Title: ASB3 – Ankyrin repeat and SOCS box protein 3, Homo sapiens [Q9Y575]

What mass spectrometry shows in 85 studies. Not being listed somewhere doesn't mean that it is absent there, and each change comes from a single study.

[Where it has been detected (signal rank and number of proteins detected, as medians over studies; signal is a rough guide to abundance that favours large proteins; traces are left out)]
IMR-90 cells [#3300 of 7500 (1 study)]
blastocyst [#3400 of 5800 (1 study)]
1321N1 cells [#4700 of 11000 (1 study)]
HAP1 cells [#4000 of 7100 (8 studies, middle half 3100 to 4900)]
induced pluripotent stem cells [#4400 of 8000 (5 studies, 3200 to 5300)]
HEK293T cells [#4500 of 8100 (9 studies, middle half 4000 to 4900)]
HMC3 cells [#4600 of 8100 (2 studies, 3600 to 5600)]
brain [#4200 of 6300 (1 study)]
Flp-In T-REx 293 cells [#4800 of 8300 (1 study)]
AC16 cells [#4300 of 6500 (2 studies, 4000 to 4600)]
U2OS cells [#5200 of 9300 (2 studies, 4300 to 6000)]
Flp-In 293 cells [#4700 of 7700 (1 study)]
HEK293 cells [#5000 of 8200 (7 studies, 3000 to 6100)]
Jurkat cells [#5200 of 8800 (2 studies, 5100 to 5200)]
A549 cells [#5200 of 8700 (2 studies, 3900 to 6500)]
OCI-Ly1 cells [#5000 of 7900 (1 study)]
MDA-MB-468 cells [#6000 of 11000 (1 study)]
HCT116 cells [#6100 of 11000 (1 study)]
PANC-1 cells [#5400 of 8500 (2 studies, 5400 to 5500)]
T-REx-293 cells [#5600 of 8900 (1 study)]
iPSC-derived neurons [#5400 of 8200 (2 studies, 5200 to 5600)]
lymphoma cell lines [#5800 of 9100 (1 study)]
D283 Med cells [#5900 of 9600 (1 study)]
HepG2 cells [#5600 of 8400 (4 studies, 5300 to 6400)]
mobilized peripheral blood CD34+ cells [#5700 of 8300 (1 study)]
PSN1 cells [#5900 of 8900 (1 study)]
SW480 cells [#6100 of 8800 (2 studies, 5800 to 6300)]
embryonic stem cells [#6200 of 8900 (1 study)]
prostate cancer cells [#6700 of 9600 (1 study)]

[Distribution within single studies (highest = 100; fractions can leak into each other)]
Jurkat cells 100, KARPAS-45 cells 84, NALM-6 cells 78, TANOUE cells 77, down to TALL-104 cells 29
fractions of neural stem cells: nucleus 100, whole 41, cytosol 35

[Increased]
primary B cells isolated from human peripheral blood and cultured; EBV infection (2 days) vs uninfected: 2.4× (n=3)
primary B cells isolated from human peripheral blood and cultured; EBV infection (4 days) vs uninfected: 2.2× (n=3)
primary B cells isolated from human peripheral blood and cultured; EBV infection (7 days) vs uninfected: 1.9× (n=3)
primary B cells isolated from human peripheral blood and cultured; EBV infection (14 days) vs uninfected: 2.1× (n=3)
cultured human cells; covalent PIN1 inhibitor CL41 vs DMSO: 1.5× (n=2)
cultured human cells; covalent PIN1 inhibitor CL71 vs DMSO: 1.5× (n=2)
cultured human cells (FamB set); Torin plus ATR inhibitor vs Torin alone: 1.6× (n=4)
cytosolic fraction of human HEK293 cells; MG132 vs untreated, in wild type: 1.8× (n=3)
human HEK293T cells; MLN4924 (2 µM, 6 h) vs DMSO: 2.3× (n=3)
human HEK293T cells; MLN4924 (2 µM, 24 h) vs DMSO: 4.7× (n=3)
human HT-1080 fibrosarcoma cells; elesclomol with CuCl2 vs vehicle (DMSO): 1.7× (n=3)
human induced pluripotent stem cells 201B7 vs human dermal fibroblasts HDF1388 in culture; iPSC 201B7 vs parental dermal fibroblasts: 1.8× (n=3)
human K029A melanoma cells; chronic BRAF-inhibitor resistant vs parental, both DMSO-treated: 1.7× (n=3)
human K562 chronic myeloid leukemia cells and their imatinib-resistant derivative ImR; imatinib-resistant ImR vs parental K562, both drug-free: 1.3× (n=4)
human LNCaP cells grown in charcoal-stripped serum medium; 10 nM R1881 vs ethanol vehicle: 2.4× (n=3)
chromatin fraction of human U2OS ARH3 knockout cells; olaparib vs DMSO, both ARH3 knockout with 90 min H2O2: 3.4× (n=4)

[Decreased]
primary human intrahepatic cholangiocytes grown in culture; 3 µM Compound X (18 h) vs DMSO vehicle: 1.9× (n=3)
cultured human cells (FamC set); Torin vs DMSO: 1.6× (n=4)
human neural stem cells differentiated in culture for 14 days vs human neural stem cells in culture; 14 days of differentiation (PBS) vs undifferentiated: 2.5× (n=3)
human DU145 prostate cancer cells; menadione vs untreated: 1.5× (n=4)
human DU145 prostate cancer cells; GC7 vs untreated: 2× (n=3)
patient-derived GNS166 glioma stem cells cultured as adherent neural stem cell cultures; 5 µM FRB44 vs untreated: 1.9× (n=4)
human HEK293 cells; BI03058451 (1 µM, 24 h) vs DMSO: 2.2× (n=3)
human HEK293 cells; cycloheximide (100 µg/ml, 24 h) vs DMSO: 2.1× (n=3)
human HEK293 cells; CC-885 (1 µM, 24 h) vs DMSO: 2× (n=3)
human HEK293T cells; DMAC1 knockout vs wild type: 2.5× (n=3)
human HEK293T cells; NDUFA8 knockout vs wild type: 1.5× (n=3)
human HEK293T cells; NDUFAF4 knockout vs wild type: 1.5× (n=3)
human HEK293T cells; NDUFB10 knockout vs wild type: 1.9× (n=3)
human HepG2 hepatoma cells; acetaminophen vs DMSO vehicle: 1.8× (n=3)
human HMC3 microglial cells; narciclasine (24 h) vs DMSO: 2.7× (n=3)
human HMC3 microglial cells; Torin2 (24 h) vs DMSO: 1.9× (n=3)
human HT29 colorectal cancer cells; PHD2 and GSTP1 double knockout vs control: 2× (n=3)
human induced pluripotent stem cells differentiated into keratinocytes in culture; day 17 of differentiation vs day 0: 2.2× (n=5)
human KOLF2.1J iPSCs differentiated into neurons in culture; day 3 of neuronal differentiation vs undifferentiated iPSCs: 1.6× (n=5)
human KOLF2.1J iPSCs differentiated into neurons in culture; day 7 of neuronal differentiation vs undifferentiated iPSCs: 4.3× (n=5)
human KOLF2.1J iPSCs differentiated into neurons in culture; day 10 of neuronal differentiation vs undifferentiated iPSCs: 3.9× (n=5)
human KOLF2.1J iPSCs differentiated into neurons in culture; day 21 of neuronal differentiation vs undifferentiated iPSCs: 4.5× (n=5)
human LNCaP cells; compound T (48 h) vs DMSO: 1.7× (n=3)
human MM.1S multiple myeloma cells; E14 (1 µM, 18 h) vs DMSO: 3.9× (n=4)
human NCI-H1944 lung adenocarcinoma cells; IFN-γ (48 h) vs no IFN-γ, both with PTP4A1 siRNA: 1.3× (n=3)
human PaTu-8988T pancreatic cancer cells; 5 uM brequinar (24 h) vs DMSO: 1.7× (n=3)
human RWPE-1 benign prostate epithelial cells; KSFM vs MEM culture medium in RWPE-1 cells: 1.7× (n=3)
human SEM B-cell acute lymphoblastic leukemia cells carrying an auxin-inducible degron on CTCF; CTCF degradation by IAA (24 h) vs untreated: 1.5× (n=3)
human SEM B-cell acute lymphoblastic leukemia cells carrying an auxin-inducible degron on CTCF; CTCF degradation by IAA (48 h) vs untreated: 1.4× (n=3)
human SH-SY5Y neuroblastoma cells; retinoic acid in 10% FBS for 6 days vs undifferentiated: 2× (n=3)
human SH-SY5Y neuroblastoma cells; differentiation for 10 days vs undifferentiated, wild type: 1.5× (n=3)
human SW620 colorectal adenocarcinoma cells vs human SW480 colorectal adenocarcinoma cells; SW620 vs SW480 cells: 1.3× (n=3)

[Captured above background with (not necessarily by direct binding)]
anti-FLAG pull-downs from human HEK293T cells; FLAG-USP19 pull-down vs FLAG-MXRA8 pull-down: 2.8× (n=4)
anti-FLAG/STREP affinity purifications from human HEK293T cells; FLAG-STREP-Elongin-C/MYC-Elongin-B pull-down vs FLAG-STREP empty vector pull-down: quantified only in Elongin-C bait (n=3)

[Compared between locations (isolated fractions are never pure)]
Homo sapiens CD4+ T cells; nucleus vs cytosol, resting cells: 1.5× lower (n=3)
human neural stem cells; nucleus vs whole cell input: 2.3× higher (n=4)
human neural stem cells; nucleus vs cytosol: 2.7× higher (n=4)

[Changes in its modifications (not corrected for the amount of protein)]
S35 phosphorylation (Q9Y575): human HaCaT cells; 10% serum (10 min) vs untreated: 3.1× higher (n=4)